## Srrm3 (Serine/arginine repetitive matrix protein 3), Mus musculus

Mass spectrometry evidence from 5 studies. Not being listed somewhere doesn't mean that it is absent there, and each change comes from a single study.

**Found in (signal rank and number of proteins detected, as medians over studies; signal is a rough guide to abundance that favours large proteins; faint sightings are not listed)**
retina  no. 3600 of 7700 (1 study)
primary neurons  no. 5800 of 9200 (1 study)
brain  no. 6700 of 9900 (1 study)

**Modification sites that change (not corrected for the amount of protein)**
S330+S333+S340 phosphorylation (Q80WV7): TrkC D240A;D242A knock-in vs wild type [cortex of 4-6 week-old mice]: 1.3x lower (n=4)
S333+S340 phosphorylation (Q80WV7): TrkC D240A;D242A knock-in vs wild type [cortex of 4-6 week-old mice]: 2.2x lower (n=4)
S368 phosphorylation (Q80WV7): pilocarpine-induced status epilepticus vs mock treatment, both 4 h after, diazepam given to both [hippocampus of adult male C57BL/6N mice]: 1.4x higher (n=4)